Title: Myocardin related transcription factor A (Mrtfa) in Rattus norvegicus

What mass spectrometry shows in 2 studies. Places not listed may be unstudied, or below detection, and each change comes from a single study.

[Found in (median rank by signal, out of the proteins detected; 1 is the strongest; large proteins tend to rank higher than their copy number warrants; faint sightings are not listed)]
• cultured neuronal cells [#3000 of 6300 (1 study)]
• INS-1E cells [#5300 of 10000 (1 study)]

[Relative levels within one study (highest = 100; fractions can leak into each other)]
• fractions of INS-1E cells: cytoplasm 100, whole 24, membranes 4

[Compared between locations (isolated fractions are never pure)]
• Rattus norvegicus INS-1E cells; cytoplasm vs total lysate: 2.8× higher (n=3)
• Rattus norvegicus INS-1E cells; membrane fraction vs total lysate: 7.3× lower (n=3)